## cpxR – Transcriptional regulatory protein CpxR in Escherichia coli

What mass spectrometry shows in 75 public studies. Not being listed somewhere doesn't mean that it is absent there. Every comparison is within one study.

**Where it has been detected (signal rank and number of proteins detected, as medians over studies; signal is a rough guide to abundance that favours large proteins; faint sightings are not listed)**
cultured cells (Escherichia coli with Escherichia phage hildybeyeler) | no. 290 of 2400 (1 study)
cultured cells (Escherichia coli with Piromyces finnis) | no. 430 of 1600 (1 study)
cultured cells (Escherichia coli with Escherichia virus T7) | no. 610 of 2700 (1 study)
biofilm | no. 560 of 2100 (2 studies, 460 to 670)
cultured cells | no. 520 of 1700 (64 studies, middle half 390 to 590)
cultured cells (Escherichia coli with Eggerthella lenta) | no. 500 of 1300 (1 study)
adhered cells | no. 630 of 1000 (1 study)
SNU-C5 cells (Homo sapiens with Escherichia coli) | no. 6400 of 9100 (1 study)

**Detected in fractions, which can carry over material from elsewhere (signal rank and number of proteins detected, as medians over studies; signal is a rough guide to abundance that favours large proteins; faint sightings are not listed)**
cultured cells, protein aggregates | no. 260 of 2400 (1 study)
cultured cells, extracellular vesicles | no. 190 of 750 (1 study)
cultured cells, soluble fraction | no. 320 of 2100 (1 study)
cultured cells, insoluble fraction | no. 340 of 2100 (1 study)

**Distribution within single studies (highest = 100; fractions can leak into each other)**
fractions of cultured cells: membrane vesicles, gradient fraction 2 100, membrane vesicles 74, membrane vesicles, gradient fraction 8 73, membrane vesicles, gradient fraction 7 63, down to membrane vesicles, gradient fraction 4 41

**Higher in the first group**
Escherichia coli W3110 Δrha cells carrying a rhamnose-inducible expression vector, grown in LB; periplasmic hGH production (Hbp signal peptide) vs empty vector: 3.1-fold (n=3)
Escherichia coli W3110 Δrha cells carrying a rhamnose-inducible expression vector, grown in LB; periplasmic hGH production (OmpA signal peptide) vs empty vector: 2.4-fold (n=3)
Escherichia coli W3110 Δrha cells carrying a rhamnose-inducible expression vector, grown in LB; periplasmic hGH production (PhoA signal peptide) vs empty vector: 2.9-fold (n=3)
Escherichia coli K-12 DH5α cells grown in M9LB medium; exponential phase vs lag phase: 1.3-fold (n=3)
OOPS interphase (protein-RNA adducts) from UV-cross-linked Escherichia coli K-12 DH5α cells grown in M9LB medium; exponential phase vs lag phase: 1.7-fold (n=3)
soluble fraction of E. coli delta metC cells grown in minimal medium to stationary phase; Resc4 expression vs natural metC expression: 1.5-fold (n=3)
human SNU-C5 colorectal cancer cells; EPEC-0 infection (2 h) vs uninfected: 11-fold (n=2)
human SNU-C5 colorectal cancer cells; EPEC-1 infection (2 h) vs uninfected: 50-fold (n=2)
human SNU-C5 colorectal cancer cells; EPEC-2 infection (2 h) vs uninfected: 42-fold (n=2)
human SNU-C5 colorectal cancer cells; EPEC-1 TirAA infection (2 h) vs uninfected: 62-fold (n=2)

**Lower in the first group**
Escherichia coli K-12 cells growing in LB; 90 min outgrowth vs stationary phase (0 min): 13-fold (n=2)
40S particles from sucrose gradients of Escherichia coli K-12 cells vs 50S ribosomal particles from sucrose gradients of Escherichia coli K-12 cells; 40S particles vs 50S particles, both in rneΔMTS strain: 4-fold (n=4)
OOPS interphase (protein-RNA adducts) from UV-cross-linked Escherichia coli cells; RNase digestion vs no RNase: 2.9-fold (n=4)
Escherichia coli K-12 MG1655 cells grown in Gutnick minimal medium and nitrogen-starved for 24 h; hfq deletion vs wild type: 1.5-fold (n=3)
Escherichia coli K-12 MG1655 cultures; 5x rnpA49 amplification vs rnpA49 parent, both at 40 C: 1.7-fold (n=2)
engineered formatotrophic Escherichia coli K4 strains carrying the mevalonate pathway plasmid; evolved K4Me2 vs K4e parental strain, during mevalonate production: 2.1-fold (n=4)
Escherichia coli BW25113 cells grown in M9 minimal medium; glucose plus casamino acids vs glucose only, argR deletion: 1.6-fold (n=3)

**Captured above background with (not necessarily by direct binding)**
anti-FLAG pull-downs from Escherichia coli K12 lysate with TEV elution; RpoB-SPA pull-down vs untagged K12 mock pull-down: 6.8-fold (n=3, technical repeats)
anti-FLAG pull-downs from formaldehyde-crosslinked Escherichia coli MG1655 cultures; RpoC-3xFLAG pull-down vs no-FLAG control pull-down: 2.5-fold (n=3)
soluble lysate of Escherichia coli on Ni-NTA columns; Resc4 pull-down vs column without bait: 5.7-fold (n=2)